# Cyc1, Cytochrome c1, heme protein, mitochondrial, Mus musculus (entries 1 to 267 of 534)

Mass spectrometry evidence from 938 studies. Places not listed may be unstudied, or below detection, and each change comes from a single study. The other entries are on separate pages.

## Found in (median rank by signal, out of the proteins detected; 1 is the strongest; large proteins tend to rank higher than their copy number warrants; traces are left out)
* adipose tissue — no. 72 of 6500 (1 study)
* intestinal epithelial cells — no. 120 of 7300 (1 study)
* cardiomyocytes — no. 54 of 1600 (4 studies, 22 to 98)
* gastric epithelial cells — no. 90 of 4400 (1 study)
* kidney tubules — no. 110 of 6100 (2 studies, 91 to 130)
* brown adipose tissue — no. 96 of 3800 (12 studies, middle half 72 to 180)
* heart — no. 93 of 3300 (39 studies, middle half 80 to 120)
* right ventricle — no. 110 of 4800 (4 studies, 64 to 220)
* left ventricle — no. 110 of 4700 (6 studies, 62 to 220)
* sperm — no. 130 of 4200 (3 studies, 120 to 610)
* heart infarct border zone — no. 120 of 2900 (1 study)
* skeletal muscle fibers — no. 83 of 1500 (3 studies, 48 to 120)
* soleus muscle — no. 120 of 2700 (9 studies, middle half 99 to 170)
* heart left ventricle — no. 120 of 2500 (8 studies, middle half 78 to 160)
* distal colon — no. 190 of 6000 (1 study)
* cortical cultures — no. 170 of 4200 (1 study)
* primary hepatocytes — no. 190 of 4900 (2 studies, 180 to 190)
* left atrium — no. 190 of 5300 (2 studies, 170 to 220)
* kidney (Mus musculus with Mouse kidney parvovirus) — no. 120 of 2100 (1 study)
* proximal colon — no. 210 of 5900 (1 study)
* gastrocnemius muscle — no. 130 of 2300 (8 studies, middle half 110 to 140)
* extensor digitorum longus muscle — no. 160 of 3400 (2 studies, 86 to 230)
* tibialis anterior muscle — no. 120 of 1900 (4 studies, 66 to 140)
* hippocampal CA pyramidal cell layer — no. 180 of 3800 (1 study)
* aortic root — no. 140 of 2400 (1 study)
* dentate gyrus — no. 180 of 3800 (2 studies, 61 to 300)
* corpus callosum — no. 210 of 5100 (2 studies)
* cortical cultures (Mus musculus with Human alphaherpesvirus 1) — no. 190 of 4100 (1 study)
* right atrium — no. 220 of 5500 (2 studies, 170 to 280)
* intestinal juice — no. 58 of 360 (1 study)
* muscle-tendon junction — no. 180 of 3400 (1 study)
* Purkinje cells — no. 160 of 2600 (1 study)
* mixed forebrain culture — no. 180 of 3300 (1 study)
* intestinal crypts — no. 190 of 3800 (2 studies, 31 to 360)
* liver-recruited macrophages — no. 220 of 4600 (1 study)
* cardiac outflow tract — no. 260 of 6200 (1 study)
* spermatocytes — no. 280 of 7000 (1 study)
* brain endothelial cells — no. 200 of 3700 (6 studies, 160 to 470)
* colon epithelial cells — no. 230 of 4700 (5 studies, 110 to 1400)
* colon epithelium (Mus musculus with Citrobacter rodentium) — no. 270 of 6300 (1 study)
* cerebellum — no. 200 of 3500 (12 studies, middle half 180 to 350)
* triceps brachii muscle — no. 160 of 2000 (1 study)
* skeletal muscle — no. 200 of 3200 (17 studies, middle half 130 to 240)
* femur — no. 280 of 6200 (1 study)
* pelvis — no. 290 of 6100 (1 study)
* forearm bone — no. 290 of 6400 (1 study)
* hypothalamus — no. 220 of 3600 (10 studies, middle half 180 to 440)
* kidney — no. 250 of 4600 (29 studies, middle half 130 to 300)
* primary neurons — no. 270 of 5000 (2 studies, 150 to 380)
* medial prefrontal cortex — no. 180 of 2400 (1 study)
* small intestine — no. 270 of 5200 (3 studies, 170 to 2300)
* diaphragm — no. 300 of 6100 (1 study)
* gonadal white adipocytes — no. 340 of 7600 (1 study)
* small intestine epithelium — no. 260 of 4200 (2 studies, 150 to 360)
* hepatocytes — no. 240 of 3600 (6 studies, 78 to 1100)
* splenic red pulp macrophages — no. 330 of 6400 (1 study)
* cecum — no. 270 of 4200 (1 study)
* muscle — no. 240 of 3500 (3 studies, 110 to 450)
* intestinal villus — no. 130 of 1000 (1 study)
* dentate gyrus granule cell layer — no. 260 of 3700 (1 study)
* spinal cord — no. 240 of 3300 (6 studies, 110 to 1300)
* Neuro-2a cells — no. 320 of 5200 (4 studies, 260 to 660)
* heart endothelial cells — no. 130 of 820 (1 study)
* leukemia stem cells — no. 370 of 6100 (2 studies, 290 to 440)
* Y1 cells — no. 280 of 3400 (1 study)
* cultured hippocampal neurons — no. 320 of 4400 (1 study)
* stomach — no. 430 of 7700 (3 studies, 110 to 430)
* striatum — no. 330 of 4600 (10 studies, middle half 180 to 510)
* intestinal organoids — no. 330 of 4600 (3 studies, 330 to 390)
* spinal cord stem cell cultures — no. 340 of 4900 (1 study)
* rectus femoris muscle — no. 260 of 2700 (1 study)
* intestinal smooth muscle — no. 160 of 960 (1 study)
* frontal cortex — no. 340 of 4200 (3 studies, 140 to 710)
* cerebral cortex — no. 350 of 4400 (16 studies, middle half 210 to 470)
* cortico-hippocampal neurons — no. 320 of 3800 (1 study)
* hippocampus — no. 330 of 4000 (50 studies, middle half 190 to 440)
* kidney glomerulus — no. 490 of 8800 (1 study)
* colon (Mus musculus with Citrobacter rodentium) — no. 360 of 4700 (1 study)
* medial forebrain bundle — no. 200 of 1500 (1 study)
* ventral mesencephalon — no. 210 of 1500 (1 study)
* quadriceps muscle — no. 300 of 3100 (3 studies, 170 to 440)
* hippocampal neurons — no. 470 of 7300 (2 studies, 220 to 730)
* cortical neurons — no. 390 of 4900 (9 studies, middle half 360 to 790)
* C2C12 myotubes — no. 340 of 3700 (4 studies, 280 to 740)
* thymus — no. 500 of 7800 (3 studies, 420 to 960)
* pancreatic epithelial cells — no. 420 of 5400 (1 study)
* astrocytes — no. 490 of 6800 (2 studies, 420 to 560)
* motor cortex — no. 270 of 2100 (1 study)
* forebrain excitatory neurons — no. 410 of 4700 (1 study)
* oocytes and preimplantation embryos — no. 310 of 2600 (1 study)
* large intestine — no. 520 of 7300 (1 study)
* brain — no. 410 of 4400 (45 studies, middle half 210 to 560)
* J774A.1 cells — no. 350 of 3200 (2 studies, 220 to 480)
* skeletal muscle endothelial cells — no. 180 of 810 (1 study)
* liver — no. 410 of 4500 (97 studies, middle half 310 to 590)
* colon — no. 360 of 3400 (11 studies, middle half 320 to 390)
* cortex — no. 320 of 2500 (5 studies, 210 to 520)
* colon enterocytes — no. 240 of 1500 (1 study)
* aorta — no. 340 of 2800 (6 studies, 250 to 620)
* intestine — no. 500 of 6000 (4 studies, 230 to 1100)
* caudate putamen — no. 250 of 1500 (1 study)
* primary myoblasts — no. 460 of 5000 (2 studies, 420 to 490)
* subcutaneous adipose tissue — no. 510 of 6200 (2 studies, 430 to 590)
* small cell lung cancer cells — no. 500 of 5700 (1 study)
* cultured microglia — no. 550 of 7000 (1 study)
* round spermatids — no. 530 of 6100 (2 studies, 520 to 530)
* gonadal white adipose tissue — no. 220 of 1000 (1 study)
* ventral tegmental area — no. 390 of 3200 (1 study)
* osteoclasts — no. 410 of 3400 (1 study)
* colon absorptive progenitor cells — no. 280 of 1600 (1 study)
* bone marrow inflammatory monocytes — no. 580 of 6700 (1 study)
* brainstem — no. 400 of 3300 (1 study)
* thoracic aorta — no. 470 of 4400 (2 studies, 110 to 830)
* marginal zone B cells — no. 500 of 4900 (1 study)
* splenic marginal zone B cells — no. 500 of 4900 (1 study)
* hematopoietic progenitor cells — no. 580 of 6600 (1 study)
* dorsal root ganglion — no. 640 of 7900 (3 studies, 600 to 860)
* pluripotent stem cells — no. 600 of 7000 (1 study)
* thalamus — no. 520 of 5200 (2 studies, 210 to 830)
* lung adenocarcinoma cells — no. 540 of 5500 (1 study)
* intestinal crypt (Paneth cell-enriched) — no. 230 of 1000 (1 study)
* embryonic cerebral cortex — no. 600 of 6200 (2 studies, 430 to 780)
* pancreatic cancer cells — no. 650 of 7100 (1 study)
* pancreas — no. 410 of 2700 (5 studies, 130 to 920)
* CGR8 cells — no. 600 of 6000 (1 study)
* glomerulus — no. 510 of 4200 (5 studies, 300 to 1600)
* olfactory bulb — no. 480 of 3600 (3 studies, 330 to 780)
* calvaria — no. 540 of 4600 (1 study)
* spleen — no. 650 of 6600 (11 studies, middle half 480 to 1100)
* microglia — no. 600 of 5600 (10 studies, middle half 460 to 1000)
* gonadal adipose tissue — no. 660 of 6400 (1 study)
* forebrain — no. 560 of 4700 (2 studies, 500 to 620)
* subcutaneous white adipose tissue — no. 640 of 6100 (3 studies, 480 to 760)
* cancer-associated fibroblasts — no. 610 of 5500 (1 study)
* kidney cortex — no. 340 of 1700 (2 studies, 140 to 540)
* type II pneumocytes — no. 340 of 1600 (1 study)
* hippocampal slice culture — no. 360 of 1800 (1 study)
* granulosa cells — no. 480 of 3200 (1 study)
* mesangial cells — no. 500 of 3500 (1 study)
* lung endothelial cells — no. 260 of 900 (1 study)
* ovary — no. 710 of 6900 (2 studies, 410 to 1000)
* pulmonary artery smooth muscle cells — no. 410 of 2200 (1 study)
* late 1-cell embryo — no. 630 of 5200 (2 studies, 580 to 680)
* colon crypt stem cells — no. 350 of 1600 (1 study)
* epididymal white adipose tissue — no. 610 of 4800 (5 studies, 340 to 890)
* C2C12 cells — no. 690 of 6100 (2 studies, 620 to 760)
* bone marrow — no. 460 of 2600 (5 studies, 230 to 1100)
* jejunum — no. 600 of 4500 (4 studies, 470 to 760)
* spleen B cells — no. 690 of 5900 (2 studies, 600 to 770)
* late 2-cell embryo — no. 650 of 5200 (2 studies, 590 to 700)
* blastocyst — no. 580 of 4200 (5 studies, 560 to 1300)
* spinal cord macrophages — no. 830 of 8400 (1 study)
* IMG microglial cells — no. 800 of 7700 (2 studies, 580 to 1000)
* back skin — no. 550 of 3600 (1 study)
* MII oocytes — no. 660 of 5200 (3 studies, 580 to 1100)
* GT1-7 cells — no. 570 of 3700 (1 study)
* lung — no. 660 of 5000 (21 studies, middle half 490 to 840)
* visceral adipose tissue — no. 750 of 6300 (2 studies, 550 to 940)
* J774A.1 cells (Mus musculus with Mycobacterium smegmatis) — no. 180 of 390 (1 study)
* embryonic heart ventricle — no. 210 of 500 (1 study)
* nucleus accumbens — no. 390 of 1700 (4 studies, 210 to 980)
* oocytes — no. 510 of 2800 (6 studies, 190 to 1000)
* BV-2 cells — no. 750 of 6000 (5 studies, 410 to 1100)
* retina — no. 530 of 3000 (16 studies, middle half 330 to 780)
* cerebral microvessels — no. 460 of 2300 (1 study)
* cortical neurons (Mus musculus with West Nile virus) — no. 680 of 4800 (1 study)
* muscle stem cells — no. 750 of 5900 (2 studies, 420 to 1100)
* fetal liver HSPCs — no. 600 of 3800 (1 study)
* B cells — no. 770 of 6000 (3 studies, 760 to 2600)
* flexor digitorum brevis muscle — no. 410 of 1700 (1 study)
* testis — no. 690 of 4800 (10 studies, middle half 450 to 820)
* immortalized macrophages — no. 600 of 3400 (2 studies, 420 to 780)
* Th17 cells — no. 700 of 4600 (2 studies, 700 to 710)
* aortic arch — no. 430 of 1700 (3 studies, 160 to 720)
* submandibular gland — no. 660 of 3900 (1 study)
* carotid artery — no. 180 of 300 (1 study)
* LM3 cells — no. 820 of 5800 (1 study)
* somites — no. 940 of 7500 (1 study)
* bone marrow monocytes — no. 700 of 4100 (1 study)
* neural retina — no. 870 of 6200 (2 studies, 380 to 1400)
* spermatogonia — no. 860 of 5900 (2 studies, 840 to 870)
* anterior presomitic mesoderm — no. 970 of 7500 (1 study)
* retinal progenitor cells — no. 770 of 4700 (1 study)
* colon secretory progenitor cells — no. 380 of 1100 (1 study)
* pancreatic islets — no. 850 of 5700 (6 studies, 370 to 1100)
* Hepa 1-6 cells — no. 890 of 6100 (2 studies, 880 to 910)
* sciatic nerve — no. 920 of 6400 (5 studies, 590 to 950)
* CD8+ T cells — no. 930 of 6500 (15 studies, middle half 640 to 1300)
* circle of Willis — no. 730 of 4000 (1 study)
* RAW264.7 cells — no. 820 of 5100 (4 studies, 510 to 1800)
* trachea — no. 420 of 1300 (1 study)
* peritoneal macrophages — no. 960 of 6800 (1 study)
* lymph node fibroblastic reticular cells — no. 620 of 2800 (1 study)
* NIH-3T3 cells — no. 800 of 4600 (8 studies, middle half 690 to 1100)
* Hoxb8 progenitor cells — no. 810 of 4800 (1 study)
* neuroblastoma tumor — no. 1100 of 8200 (2 studies, 440 to 1700)
* MEF cells — no. 860 of 5100 (1 study)
* splenic CD4+ T cells — no. 500 of 1700 (1 study)
* posterior presomitic mesoderm — no. 1100 of 7400 (1 study)
* head — no. 940 of 5800 (1 study)
* Hoxb8-derived neutrophils — no. 780 of 3900 (1 study)
* glomerular endothelial cells — no. 790 of 4000 (1 study)
* MIN6 cells — no. 940 of 5600 (2 studies, 800 to 1100)
* muscle satellite cells — no. 660 of 2700 (1 study)
* monocytic MDSCs — no. 550 of 1900 (1 study)
* prefrontal cortex — no. 960 of 5600 (4 studies, 550 to 1000)
* alveolar macrophages — no. 820 of 4000 (1 study)
* superior mesenteric artery — no. 640 of 2400 (1 study)
* feces (microbial community with Mus musculus) — no. 300 of 530 (2 studies, 190 to 400)
* prostate — no. 730 of 3100 (2 studies, 660 to 800)
* CD4+ T cells — no. 1000 of 6100 (9 studies, middle half 980 to 1200)
* back skin dermis — no. 580 of 1900 (1 study)
* morula — no. 660 of 2400 (4 studies, 450 to 830)
* mIMCD-3 cells — no. 950 of 5100 (2 studies, 900 to 990)
* paw skin — no. 1100 of 6900 (2 studies, 930 to 1300)
* AML cells — no. 1000 of 5600 (1 study)
* ileum — no. 540 of 1600 (3 studies, 280 to 550)
* renal proximal tubule cells — no. 610 of 2000 (1 study)
* bone marrow pro/pre-B cells — no. 880 of 4200 (1 study)
* blood progenitor cells — no. 1200 of 8300 (1 study)
* forepaw — no. 810 of 3500 (1 study)
* kidney medullary cells — no. 890 of 4200 (1 study)
* reprogrammed hepatocytes — no. 850 of 3800 (1 study)
* intestinal dendritic cells — no. 330 of 580 (1 study)
* BMA3.1A7 cells — no. 1000 of 5500 (1 study)
* 4-cell embryo — no. 630 of 2000 (3 studies, 590 to 920)
* Pfa1 embryonic fibroblasts — no. 610 of 1900 (1 study)
* CT26 cells — no. 640 of 2100 (1 study)
* germinal vesicle oocytes — no. 870 of 3800 (2 studies, 650 to 1100)
* embryo — no. 1100 of 5400 (2 studies, 620 to 1500)
* neural stem cells — no. 870 of 3600 (4 studies, 700 to 1500)
* preosteoclasts — no. 1100 of 5600 (1 study)
* lung tumor — no. 1000 of 5000 (2 studies, 940 to 1100)
* pancreatic cancer organoids — no. 1000 of 5100 (1 study)
* liver sinusoidal endothelial cells — no. 1200 of 6500 (1 study)
* fibroblasts — no. 1200 of 6400 (2 studies, 1100 to 1300)
* bone marrow-derived dendritic cells — no. 800 of 2900 (2 studies, 770 to 830)
* 3T3-L1 adipocytes — no. 810 of 3000 (1 study)
* tendon — no. 810 of 3000 (2 studies, 180 to 1400)
* Hoxb8-derived macrophages — no. 1100 of 5100 (2 studies, 970 to 1200)
* 8-cell embryo — no. 660 of 1900 (4 studies, 570 to 1000)
* T cells — no. 1100 of 5100 (4 studies, 800 to 1800)
* tail tendon — no. 730 of 2300 (1 study)
* preCFU-E bone marrow progenitors — no. 1000 of 4400 (1 study)
* hippocampal graft (Homo sapiens with Mus musculus) — no. 1300 of 7600 (1 study)
* spinal cord neural stem cells — no. 1100 of 5400 (1 study)
* ileum (Mus musculus with Schistosoma mansoni) — no. 500 of 1100 (1 study)
* Ba/F3 cells — no. 1100 of 4900 (3 studies, 1100 to 1200)
* 2-cell embryo — no. 670 of 1800 (2 studies, 540 to 800)
* mast cells — no. 1300 of 6600 (1 study)
* colonic mucus — no. 610 of 1500 (1 study)
* embryonic stem cells — no. 1100 of 4900 (26 studies, middle half 770 to 1500)
* KP-1 cells — no. 950 of 3600 (1 study)
* skin — no. 820 of 2600 (4 studies, 550 to 980)
* bone marrow-derived dendritic cells (Mus musculus with Murine coronavirus) — no. 810 of 2600 (1 study)
* metaphase II oocytes — no. 650 of 1600 (1 study)
* lens — no. 890 of 3100 (2 studies, 800 to 990)
* calvarial osteoblasts — no. 1100 of 4800 (1 study)
* cytotoxic T cells — no. 1300 of 6600 (5 studies, 900 to 1800)
* NCU10K cells — no. 980 of 3600 (1 study)
* embryonic fibroblasts — no. 1100 of 4700 (25 studies, middle half 780 to 1500)
* reticulocytes — no. 740 of 2000 (1 study)
* KPK cells — no. 1000 of 3700 (1 study)
* natural killer cells — no. 1100 of 4600 (2 studies, 600 to 1600)
* gastruloids — no. 1200 of 5000 (1 study)
* saliva — no. 890 of 2700 (1 study)
* pre-B cells — no. 940 of 3000 (2 studies, 920 to 960)